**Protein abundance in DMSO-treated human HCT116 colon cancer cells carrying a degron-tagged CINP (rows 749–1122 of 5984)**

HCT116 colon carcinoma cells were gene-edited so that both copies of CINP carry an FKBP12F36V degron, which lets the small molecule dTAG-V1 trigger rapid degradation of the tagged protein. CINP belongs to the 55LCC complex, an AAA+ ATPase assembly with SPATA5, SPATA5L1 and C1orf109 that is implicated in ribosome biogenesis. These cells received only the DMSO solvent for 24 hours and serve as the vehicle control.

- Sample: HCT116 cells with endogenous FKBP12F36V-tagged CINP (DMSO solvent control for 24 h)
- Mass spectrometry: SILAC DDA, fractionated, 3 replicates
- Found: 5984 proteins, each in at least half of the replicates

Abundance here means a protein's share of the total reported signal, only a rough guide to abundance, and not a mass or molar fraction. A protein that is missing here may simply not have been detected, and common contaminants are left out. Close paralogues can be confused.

RAB5C: 0.031%; VASP: 0.031%; SRP14: 0.031%; RNH1: 0.031%; IDH3B: 0.031%; BZW1: 0.031%; NAXE: 0.031%; RPS8: 0.031%; PSIP1: 0.031%; RPL14: 0.031%; ATP6V1A: 0.031%; PPIF: 0.031%; HNRNPUL2: 0.031%; SON: 0.031%; CDK1: 0.031%; DSG2: 0.03%; CTSD: 0.03%; AK3: 0.03%; ACSF3: 0.03%; GSS: 0.03%; DNAJA1: 0.03%; PRDX3: 0.03%; DDX18: 0.03%; HNRNPH3: 0.03%; UTP25: 0.03%; BOP1: 0.03%.
OTUB1: 0.03%; SERPINB9: 0.03%; PNN: 0.03%; CTNNB1: 0.03%; IARS2: 0.03%; GLRX5: 0.03%; LYAR: 0.03%; MTA1: 0.03%; NIFK: 0.03%; TMA7/TMA7B: 0.03%; GSTO1: 0.03%; DDX19A: 0.03%; PAFAH1B1: 0.03%; CKAP4: 0.029%; TFAM: 0.029%; GFPT1: 0.029%; PITPNB: 0.029%; DUT: 0.029%; HNRNPUL1: 0.029%; SEC31A: 0.029%; CHMP4A: 0.029%; ROCK2: 0.029%; SUCLG2: 0.029%; PAFAH1B3: 0.029%; CTSB: 0.029%; DCTPP1: 0.029%.
RRP1B: 0.029%; CLUH: 0.029%; HECTD1: 0.029%; PTCD3: 0.029%; GNL1: 0.029%; COX6C: 0.029%; RPL24: 0.029%; SLC1A5: 0.029%; ITGA3: 0.029%; EIF3H: 0.029%; FBLN1: 0.029%; CAPG: 0.029%; MSI2: 0.029%; H1-0: 0.029%; PES1: 0.028%; PSMD3: 0.028%; FTH1: 0.028%; USP10: 0.028%; PAF1: 0.028%; TPM2: 0.028%; API5: 0.028%; RNPEP: 0.028%; MACF1: 0.028%; TBCA: 0.028%; MISP: 0.028%; ITGB4: 0.028%.
UGDH: 0.028%; RCC2: 0.028%; PGM1: 0.028%; ARCN1: 0.028%; UBAP2L: 0.028%; ZNF638: 0.028%; MSH6: 0.028%; PSMD5: 0.028%; SNRPA: 0.028%; EDC4: 0.028%; NUP155: 0.028%; CNOT1: 0.028%; FAM120A: 0.028%; BAG3: 0.028%; SLIRP: 0.028%; OGFR: 0.028%; DNAJC7: 0.028%; ITPRID2: 0.028%; UMPS: 0.028%; EIF4EBP1: 0.027%; CNP: 0.027%; DEK: 0.027%; MRPS22: 0.027%; ALDH2: 0.027%; ESD: 0.027%; HSPA6: 0.027%.
NSFL1C: 0.027%; DDX27: 0.027%; DNAJC8: 0.027%; ACAT2: 0.027%; UBA6: 0.027%; PFAS: 0.027%; DIS3: 0.027%; RPL36: 0.027%; EIF3D: 0.027%; NCLN: 0.027%; PMPCA: 0.027%; ETF1: 0.027%; TBL3: 0.027%; PTGES2: 0.027%; SUPT6H: 0.027%; MAPRE1: 0.027%; PFKL: 0.027%; HDGF: 0.027%; SOD2: 0.027%; PUS7: 0.027%; ERP29: 0.027%; CNN3: 0.027%; PSMB1: 0.027%; ELMO3: 0.026%; RHOA: 0.026%; SRRM1: 0.026%.
NOB1: 0.026%; NAPRT: 0.026%; EWSR1: 0.026%; CAPZB: 0.026%; NFKB2: 0.026%; RALY: 0.026%; AIMP1: 0.026%; ELAC2: 0.026%; TIMM44: 0.026%; POLDIP3: 0.026%; PFKM: 0.026%; YBX1: 0.026%; MTA2: 0.026%; METAP2: 0.026%; DDX47: 0.026%; GRSF1: 0.026%; ASS1: 0.026%; EIF3M: 0.026%; LACTB2: 0.026%; PRPF3: 0.026%; LRRFIP1: 0.026%; HLA-C: 0.026%; SCAMP2: 0.026%; OPA1: 0.026%; MYO1E: 0.026%; GET3: 0.026%.
POLR2E: 0.026%; SLC25A24: 0.026%; MANF: 0.026%; ESYT1: 0.026%; ACOT9: 0.026%; CD44: 0.026%; RBM12: 0.026%; PRPF19: 0.026%; RPL9: 0.026%; SNRPA1: 0.025%; ECHS1: 0.025%; SRSF9: 0.025%; NDUFS2: 0.025%; EIF4H: 0.025%; AHCYL1: 0.025%; ACSL3: 0.025%; TCERG1: 0.025%; CDK11B/CDK11A: 0.025%; PRPF40A: 0.025%; TECR: 0.025%; PRMT1: 0.025%; ELOC: 0.025%; GAPVD1: 0.025%; TOMM40: 0.025%; DPYSL5: 0.025%; PPP1R9B: 0.025%.
AP2B1: 0.025%; PPME1: 0.025%; PRPF4: 0.025%; SERPINB6: 0.025%; ME2: 0.025%; SCFD1: 0.025%; UHRF1: 0.025%; UBE2L3/UBE2L5: 0.025%; EFHD2: 0.025%; MPST: 0.024%; UBR7: 0.024%; RDH14: 0.024%; AGPS: 0.024%; CAST: 0.024%; ECI1: 0.024%; PNP: 0.024%; AKR7A2: 0.024%; TAF15: 0.024%; ACTBL2: 0.024%; SPCS2: 0.024%; BZW2: 0.024%; PTK2: 0.024%; UGGT1: 0.024%; RPL34: 0.024%; IST1: 0.024%; TAGLN2: 0.024%.
RRP1: 0.024%; CSNK2B: 0.024%; ISG15: 0.024%; SRP68: 0.024%; TXNL1: 0.024%; ACTR3: 0.024%; KRR1: 0.024%; SLTM: 0.024%; RBP1: 0.024%; HDGFL2: 0.024%; METAP1: 0.024%; SRSF10: 0.024%; SRP9: 0.024%; ELOB: 0.024%; PDCD5: 0.024%; PFDN5: 0.024%; FKBP1A: 0.023%; FAM107B: 0.023%; DDX23: 0.023%; HEXB: 0.023%; TPM4: 0.023%; GEMIN5: 0.023%; OGDH: 0.023%; HCFC1: 0.023%; PRMT5: 0.023%; ERP44: 0.023%.
KHDRBS1: 0.023%; ACO2: 0.023%; WDR36: 0.023%; BYSL: 0.023%; EIF5: 0.023%; PUM3: 0.023%; RAB6A: 0.023%; TRMT112: 0.023%; STAU1: 0.023%; RPS23: 0.023%; TRA2B: 0.023%; KRI1: 0.023%; CDC42: 0.023%; VPS26A: 0.023%; XPNPEP1: 0.023%; ATP5F1C: 0.023%; DPP3: 0.023%; POLR2B: 0.023%; JPT2: 0.023%; GTF2I: 0.023%; GTF2F2: 0.023%; RPL35: 0.022%; NOMO2/NOMO3: 0.022%; COPS2: 0.022%; SNRPG/SNRPGP15: 0.022%; UFD1: 0.022%.
ABCF1: 0.022%; UQCRH: 0.022%; SQSTM1: 0.022%; CAPRIN1: 0.022%; SMARCA4: 0.022%; VPS35: 0.022%; AK4: 0.022%; NDUFS3: 0.022%; MYO18A: 0.022%; SFT2D3: 0.022%, seen in 2 of 3; KLC1: 0.022%; RFC2: 0.022%; RPA1: 0.022%; DCTN2: 0.022%; SOD1: 0.022%; RPS15A: 0.022%; A0A0B4J2E5: 0.022%; USP14: 0.022%; PSMA4: 0.022%; MAPK1: 0.022%; SAE1: 0.022%; NUP133: 0.022%; ACSL5: 0.022%; PSMB3: 0.022%; AIMP2: 0.022%; NUP205: 0.022%.
CHCHD3: 0.022%; ANXA7: 0.022%; SCP2: 0.022%; LYPLA2: 0.022%; SEPTIN7: 0.022%; NAA10: 0.022%; LRPAP1: 0.022%; HIP1R: 0.022%; LGALS1: 0.022%; USP39: 0.022%; NOC3L: 0.021%; CMPK1: 0.021%; PLPBP: 0.021%; IPO7: 0.021%; FKBP5: 0.021%; SLC16A3: 0.021%; GNB2: 0.021%; DECR1: 0.021%; CCDC86: 0.021%; DDOST: 0.021%; MSH2: 0.021%; NDUFA8: 0.021%; PREP: 0.021%; MAGEB2: 0.021%; NDUFA9: 0.021%; MGME1: 0.021%.
ACACA: 0.021%; PSMA2: 0.021%; PSMB5: 0.021%; RBM12B: 0.021%; CORO1C: 0.021%; AP1B1: 0.021%; TSR1: 0.021%; VPS4A: 0.021%; CPSF6: 0.021%; COPE: 0.021%; UBE2I: 0.021%; NSUN5: 0.021%; ALCAM: 0.021%; CALU: 0.021%; ATXN10: 0.021%; ETNK1: 0.021%; CCAR1: 0.02%; CLTA: 0.02%; PGM2: 0.02%; ZYX: 0.02%; RPS29: 0.02%; CLINT1: 0.02%; EEF1A2: 0.02%; C8orf82: 0.02%; ARHGEF1: 0.02%; GTF2E1: 0.02%.
MAOB: 0.02%; RPS26/RPS26P11: 0.02%; COPB2: 0.02%; MAP2K2: 0.02%; MRPS27: 0.02%; TUBA4A: 0.02%; NDUFB4: 0.02%; SCRIB: 0.02%; AP3D1: 0.02%; HUWE1: 0.02%; HGS: 0.02%; RPL36A: 0.02%; SKP1: 0.02%; SRP72: 0.02%; GPX8: 0.02%; CAPN1: 0.02%; NPLOC4: 0.02%; PAFAH1B2: 0.02%; CHERP: 0.02%; MYO1B: 0.02%; GATAD2B: 0.02%; PTRH2: 0.02%; MCCC1: 0.02%; PDXDC1: 0.02%; FAF2: 0.02%; DNPEP: 0.02%.
CSTB: 0.02%; ADH5: 0.02%; RAB10: 0.02%; ABHD11: 0.02%; TMED9: 0.02%; EPHX1: 0.02%; GTF2F1: 0.019%; RALA: 0.019%; GALK1: 0.019%; PACSIN2: 0.019%.